## HECW2 E3 ubiquitin-protein ligase HECW2, Homo sapiens

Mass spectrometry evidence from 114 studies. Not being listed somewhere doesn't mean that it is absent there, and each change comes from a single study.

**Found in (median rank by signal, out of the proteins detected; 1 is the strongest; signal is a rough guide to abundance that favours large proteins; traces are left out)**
• T2 cells  #940 of 4700 (1 study)
• D283 Med cells  #1400 of 9600 (1 study)
• colon goblet cells  #1600 of 6800 (1 study)
• prefrontal cortex  #2000 of 8500 (1 study)
• hESC-derived organoids  #2000 of 7200 (1 study)
• CA1 region of hippocampus  #1900 of 5300 (1 study)
• valve interstitial cells  #2400 of 7600 (1 study)
• lymphoma cell lines  #2700 of 9100 (1 study)
• white matter  #2300 of 6900 (1 study)
• Purkinje cells  #1600 of 3400 (1 study)
• entorhinal cortex  #2000 of 4800 (1 study)
• NB1 cells  #2700 of 8300 (2 studies)
• temporal cortex  #2100 of 4800 (2 studies, 1800 to 2400)
• perirhinal cortex  #2200 of 4900 (1 study)
• colon organoids  #2700 of 7500 (1 study)
• transplanted colon organoids  #2600 of 6700 (1 study)
• SaOS-2 cells  #2300 of 5400 (2 studies, 870 to 3700)
• hippocampus  #2200 of 5000 (2 studies, 2200 to 2300)
• induced neurons  #2800 of 7600 (3 studies, 2700 to 3700)
• medulloblastoma tumor  #3000 of 8300 (1 study)
• HUVEC  #3100 of 8500 (3 studies, 2800 to 5500)
• Hs 578T cells  #2600 of 5800 (1 study)
• cerebral cortex  #2700 of 5600 (3 studies, 2500 to 4700)
• endothelial colony forming cells  #3300 of 8300 (1 study)
• liver sinusoidal endothelial cells  #3200 of 6800 (1 study)
• medulloblastoma  #3400 of 7700 (2 studies, 3000 to 3700)
• fibroblasts (Homo sapiens with Murine respirovirus)  #3300 of 7300 (1 study)
• blood outgrowth endothelial cells  #3600 of 8300 (1 study)
• fibroblasts  #3400 of 7300 (1 study)
• substantia nigra  #2900 of 5000 (2 studies, 2800 to 3000)
• 1BR3-hTERT cells  #3500 of 7400 (1 study)
• iPSC-derived cortical neurons  #2800 of 4600 (1 study)
• iPSC-derived neuronal cells  #3600 of 7600 (1 study)
• MDA-MB-468 cells  #3400 of 6700 (3 studies, 2500 to 4200)
• cardiac endothelial cells  #3900 of 8400 (1 study)
• frontal cortex  #3100 of 5100 (2 studies, 2000 to 4100)
• umbilical vein endothelial cells  #3500 of 6500 (1 study)
• iPSC-derived neurons  #3800 of 7500 (4 studies, 3000 to 4400)
• heart left ventricle  #3600 of 6800 (2 studies, 3600 to 3700)
• liver endothelial cells  #4100 of 8400 (1 study)
• lung endothelial cells  #4200 of 8500 (1 study)
• brain microvascular endothelial cells  #3400 of 5300 (1 study)
• kidney endothelial cells  #4200 of 8500 (1 study)
• HEK293T cells  #4600 of 9600 (3 studies, 3800 to 5700)
• hippocampal graft (Homo sapiens with Mus musculus)  #4100 of 7600 (1 study)
• iPSC-derived endothelial cells  #3900 of 6700 (1 study)
• colorectal tumor  #4700 of 10000 (1 study)
• cortical organoids  #3700 of 6100 (1 study)
• HFFF-TERT fibroblasts (Homo sapiens with human cytomegalovirus)  #4100 of 7300 (1 study)
• brain  #3500 of 5100 (3 studies, 3300 to 3900)
• hepatic stellate cells  #4000 of 6400 (1 study)
• COR-L24 cells  #4600 of 8500 (1 study)
• brain endothelial cells  #4600 of 8500 (1 study)
• Mast97 cells  #4700 of 8700 (1 study)
• aortic endothelial cells  #4700 of 8600 (1 study)
• HEK293 cells  #4800 of 9000 (2 studies, 3900 to 5800)
• HCCLM3 cells  #4000 of 5800 (1 study)
• EA.hy926 cells  #4600 of 7900 (2 studies, 4600 to 4700)
• left ventricle  #4300 of 6700 (2 studies, 4000 to 4600)
• pancreatic islets  #4400 of 6900 (1 study)
• iPSC-derived cardiomyocytes  #5600 of 11000 (1 study)
• NCI-H1568 cells  #4600 of 7200 (1 study)
• SUM159PT cells  #4500 of 6400 (1 study)
• MCF7 and T47D cells  #4800 of 7400 (1 study)
• cultured cancer cells  #5100 of 8300 (1 study)
• iPSC-derived midbrain progenitor cells  #4600 of 6700 (1 study)
• pancreatic neuroendocrine neoplasm  #4700 of 7000 (1 study)
• HMy2.C1R cells  #5000 of 7700 (1 study)
• iPSC-derived neural cells  #5200 of 8300 (1 study)
• NCI-H660 cells  #5500 of 9500 (1 study)
• iPSC-derived dopaminergic neurons  #5800 of 8800 (1 study)
• 1321N1 cells  #6600 of 11000 (1 study)

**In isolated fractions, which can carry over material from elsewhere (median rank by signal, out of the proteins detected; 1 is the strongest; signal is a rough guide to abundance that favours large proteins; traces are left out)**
• angular gyrus, sarkosyl-insoluble fraction  #980 of 7500 (1 study)

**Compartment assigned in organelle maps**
• cytosol  SGBS preadipocytes

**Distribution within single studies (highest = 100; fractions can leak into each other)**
• HCC70 cells 100, HCC1187 cells 91, MCF7 cells 68, SK-BR-3 cells 52, down to HCC1569 cells 43
• MDA-MB-468 cells 100, HCC1599 cells 28, MDA-MB-231 cells 26, BT-549 cells 20, down to MDA-MB-453 cells 14
• COR-L24 cells 100, TT cells 5
• HUVEC 100, iPSC-derived endothelial cells 31, induced pluripotent stem cells 10

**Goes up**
• SARS-CoV-2 infection (24 h) vs uninfected — human A549-ACE2 cells — 1.3x (n=2)
• osteogenic induction for 14 days vs growth medium (day 0), mock control cells — human ASC/TERT1 adipose-derived mesenchymal stem cells carrying an empty vector — 1.9x (n=3)
• cortical organoids (IDMA medium) vs undifferentiated iPSCs — 10-week cortical organoids differentiated from human induced pluripotent stem cells vs human induced pluripotent stem cells (UCLiOO017-A-1 line) — quantified only in IDMA organoid (n=3)
• cortical organoids (BrainPhys medium) vs undifferentiated iPSCs — 10-week cortical organoids differentiated from human induced pluripotent stem cells vs human induced pluripotent stem cells (UCLiOO017-A-1 line) — quantified only in BrainPhys organoid (n=3)
• embryoid body differentiation vs undifferentiated stem cells — embryoid bodies differentiated from human HS980 embryonic stem cells vs human HS980 embryonic stem cells — 2.3x (n=3)
• YRDC knockdown vs control knockdown, both in high threonine medium — human GSC456 glioblastoma stem cells — 1.6x (n=4)
• gefitinib-resistant HCC827/GR vs parental HCC827 — human HCC827 lung adenocarcinoma cells — 2.5x (n=3)
• RSL3 vs vehicle (DMSO) — human HT-1080 fibrosarcoma cells — 1.6x (n=3)
• induced hepatocytes vs iPSCs, both control — induced hepatocytes differentiated from human iPSCs in culture vs human induced pluripotent stem cells — quantified only in iHep control (n=5)
• Ngn2-induced neurons (18 days) vs hiPSCs — human hiPSC-derived Ngn2-induced neurons vs human hiPSCs — 15x (n=2)
• day 1 vs day 0 of neuronal differentiation — H9 human embryonic stem cells differentiating into induced neurons by NGN2 induction — 1.7x (n=2)
• day 2 vs day 0 of neuronal differentiation — H9 human embryonic stem cells differentiating into induced neurons by NGN2 induction — 2.9x (n=2)
• day 4 vs day 0 of neuronal differentiation — H9 human embryonic stem cells differentiating into induced neurons by NGN2 induction — 3.1x (n=2)
• day 6 vs day 0 of neuronal differentiation — H9 human embryonic stem cells differentiating into induced neurons by NGN2 induction — 4.3x (n=2); this study has 3 more such comparisons
• 9 days of differentiation vs undifferentiated iPSCs — human iPSC-derived NGN2-induced glial-free excitatory neurons (igNeurons) differentiated from iPSCs — quantified only in Day 9 (n=3)
• day 40 neurons vs undifferentiated iPSCs — human iPSC-derived NGN2-induced glial-free excitatory neurons (igNeurons) differentiated from iPSCs — quantified only in Day 40 (n=3)
• day 7 of neuronal induction vs undifferentiated iPSCs — human iPSC-derived cells carrying doxycycline-inducible NGN2, cultured feeder-free — 6.1x (n=3)
• day 14 of neuronal induction vs undifferentiated iPSCs — human iPSC-derived cells carrying doxycycline-inducible NGN2, cultured feeder-free — 5.7x (n=3)
• day 60 vs day 5 of maturation, wild type — human iPSC-derived cardiomyocytes — 11x (n=3)
• day 60 vs day 5 of maturation, cTnC D65A mutant — human iPSC-derived cardiomyocytes — quantified only in D65A day 60 flat (n=3)
• iPSC-derived endothelial cells (day 21) vs undifferentiated iPSCs — human iPSC-derived endothelial cells vs human induced pluripotent stem cells — 3.2x (n=3)
• day 3 of neuronal differentiation vs undifferentiated iPSCs — human KOLF2.1J iPSCs differentiated into neurons in culture — 11x (n=5)
• day 7 of neuronal differentiation vs undifferentiated iPSCs — human KOLF2.1J iPSCs differentiated into neurons in culture — 13x (n=5)
• day 10 of neuronal differentiation vs undifferentiated iPSCs — human KOLF2.1J iPSCs differentiated into neurons in culture — 10x (n=5)
• day 14 of neuronal differentiation vs undifferentiated iPSCs — human KOLF2.1J iPSCs differentiated into neurons in culture — 6.7x (n=5); this study has 2 more such comparisons
• day 3 vs day 0 of doxycycline-induced NGN3 differentiation — human NGN3-inducible iPSC-derived neurons (NGN3m line) differentiated in culture — quantified only in Day 3 (n=3)
• day 5 vs day 0 of doxycycline-induced NGN3 differentiation — human NGN3-inducible iPSC-derived neurons (NGN3m line) differentiated in culture — quantified only in Day 5 (n=3)
• day 5 vs day 3 of doxycycline-induced NGN3 differentiation — human NGN3-inducible iPSC-derived neurons (NGN3m line) differentiated in culture — 1.8x (n=3)
• differentiation day 2 (48 h) vs proliferating myoblasts (day -1) — immortalized human KM155C25 skeletal muscle satellite cells — 1.3x (n=3)
• differentiation day 3 (72 h) vs proliferating myoblasts (day -1) — immortalized human KM155C25 skeletal muscle satellite cells — 1.8x (n=3)
• differentiation day 4 (96 h) vs proliferating myoblasts (day -1) — immortalized human KM155C25 skeletal muscle satellite cells — 1.8x (n=3)
• wild-type FLI1 overexpression vs empty vector — human MEG-01 megakaryoblastic cells — quantified only in FLI1 WT (n=4)
• DOT1L inhibitor plus EZH2 inhibitor vs DMSO — human OCI-Ly18 diffuse large B cell lymphoma cells — 2.2x (n=4)
• day 3 vs day 0 of neuronal induction, 2D culture — human ReNcell neural stem cells differentiated into neurons — 1.6x (n=2)
• laminar shear stress vs static — human umbilical vein endothelial cells (HUVEC) cultured under flow or static conditions — 3x (n=4)
• oscillatory shear stress vs static — human umbilical vein endothelial cells (HUVEC) cultured under flow or static conditions — 2.1x (n=4)
• aging vs control — human WI-38 fibroblast cells — 1.8x

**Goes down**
• embryoid body differentiation vs undifferentiated stem cells — embryoid bodies differentiated from human H9 embryonic stem cells vs human H9 embryonic stem cells — 1.5x (n=3)
• hypoxia (1% O2, 1 week) vs normoxia (21% O2) — human HEK293 wild-type cells — 1.9x (n=3)
• DMAG-17 (3 days) vs untreated — proliferative early-passage human IMR90 lung fibroblasts — 1.7x (n=3)
• iPSC 201B7 vs parental dermal fibroblasts — human induced pluripotent stem cells 201B7 vs human dermal fibroblasts HDF1388 in culture — 1.7x (n=3)
• day 17 of differentiation vs day 0 iPSCs — human Ff-I01 iPSCs differentiated into hepatocyte-like cells in 2D culture — 2.7x (n=2)
• day 21 of differentiation vs day 0 iPSCs — human Ff-I01 iPSCs differentiated into hepatocyte-like cells in 2D culture — 2.1x (n=3)
• erdafitinib-resistant vs parental — human JMSU1 bladder cancer cells — 2.2x (n=3)
• long-term estrogen-deprived (LTED) vs parental, both serum-starved and unstimulated — human MCF7 breast cancer cells — 2.7x (n=3)
• tamoxifen-resistant (TAMR) cells with 4-hydroxytamoxifen vs parental cells in normal medium — human MCF7 breast cancer cells — quantified only in parental (n=3)
• long-term estrogen deprivation vs parental regular medium — human MCF7 breast cancer cells — 1.8x (n=3)

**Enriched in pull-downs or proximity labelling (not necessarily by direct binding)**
• HA-Ub-PA probe pull-down vs no-probe control — anti-HA pull-downs of lysate from human BT549 breast cancer cells — quantified only in HA-Ub-PA probe (n=2)
• MyrPalm-BirA* with biotin vs non-targeted BirA* — streptavidin pull-downs from sucrose-gradient fractions of human cells expressing MyrPalm-BirA* vs streptavidin pull-downs from sucrose-gradient fractions of human cells expressing BirA* — quantified only in MyrPalm plus biotin (n=2)

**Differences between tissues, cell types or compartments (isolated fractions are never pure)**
• blood outgrowth endothelial cells vs umbilical vein endothelial cells, both untreated — Homo sapiens — 2.6x higher (n=3)
• HUVECs vs iPSCs — Homo sapiens — 8.4x higher (n=3)
• neurites vs somata, wild-type ZNF804A — Homo sapiens iPSC-derived cortical neurons — 1.6x higher (n=5)

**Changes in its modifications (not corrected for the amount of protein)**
• S1040 phosphorylation (Q9P2P5): 8 days vs 0 min of differentiation — human pluripotent stem cells differentiating into cerebral organoids — 2.9x higher (n=4)
• S1042 phosphorylation (Q9P2P5): CT45 siRNA vs control siRNA, untreated — human 59M ovarian cancer cells — 2x lower (n=4)
• S1042 phosphorylation (Q9P2P5): CT45 siRNA vs control siRNA, carboplatin — human 59M ovarian cancer cells — 1.7x lower (n=4)
• S1042 phosphorylation (Q9P2P5): SARS-CoV-2 infection (24 h) vs mock — human A549-ACE2 cells — 2.1x lower (n=3)
• S1042 phosphorylation (Q9P2P5): Prostetin (250 nM, 1 h) vs DMSO, both stimulated with bFGF — human D425 medulloblastoma cells — 1.3x higher (n=3)
• S1042 phosphorylation (Q9P2P5): 1 day vs 0 min of differentiation — human pluripotent stem cells differentiating into cerebral organoids — 1.3x higher (n=4)
• S1042 phosphorylation (Q9P2P5): 8 days vs 0 min of differentiation — human pluripotent stem cells differentiating into cerebral organoids — 3.4x higher (n=4)
• S1171 phosphorylation (Q9P2P5): 14H SGK inhibitor vs DMSO, both with IGF1 — human HEK293 cells — 2x lower (n=3)
• S1175 phosphorylation (Q9P2P5): 8 days vs 0 min of differentiation — human pluripotent stem cells differentiating into cerebral organoids — 1.8x higher (n=4)
• S415 phosphorylation (Q9P2P5): 10% serum (10 min) vs untreated — human HaCaT cells — 3x higher (n=4)
• S48 phosphorylation (Q9P2P5): CT45 siRNA vs control siRNA, carboplatin — human 59M ovarian cancer cells — 2x lower (n=4)
• S48 phosphorylation (Q9P2P5): vvDD-IL2 vaccinia virus infection vs mock — human PANC-1 pancreatic carcinoma cells — 1.4x lower (n=4)
• S48 phosphorylation (Q9P2P5): DYRK1B-SFB overexpression (doxycycline, 36 h) vs DYRK1B control line — human RPE1 epithelial cells — 1.5x higher (n=2)
• S48 phosphorylation (Q9P2P5): 4 days vs 0 min of differentiation — human pluripotent stem cells differentiating into cerebral organoids — 1.7x higher (n=4)
• S48 phosphorylation (Q9P2P5): 8 days vs 0 min of differentiation — human pluripotent stem cells differentiating into cerebral organoids — 2.5x higher (n=4)
• S852 phosphorylation (Q9P2P5): 10% serum (10 min) vs untreated — human cardiac myocytes (HCM) in culture — 1.7x higher (n=4)
• S852 phosphorylation (Q9P2P5): 10% serum (10 min) vs untreated — human ML-1 cells — 1.7x higher (n=4)
• S852 phosphorylation (Q9P2P5): DYRK1B-SFB overexpression (doxycycline, 36 h) vs DYRK1B control line — human RPE1 epithelial cells — 2x higher (n=2)
• T453 phosphorylation (Q9P2P5): 10% serum (10 min) vs untreated — human HaCaT cells — 110x higher (n=4)
• T50 phosphorylation (Q9P2P5): DYRK1B-SFB overexpression (doxycycline, 36 h) vs DYRK1B control line — human RPE1 epithelial cells — 1.3x higher (n=2)
• T50 phosphorylation (Q9P2P5): 4 days vs 0 min of differentiation — human pluripotent stem cells differentiating into cerebral organoids — 2.3x higher (n=4)
• T50 phosphorylation (Q9P2P5): 8 days vs 0 min of differentiation — human pluripotent stem cells differentiating into cerebral organoids — 3.6x higher (n=4)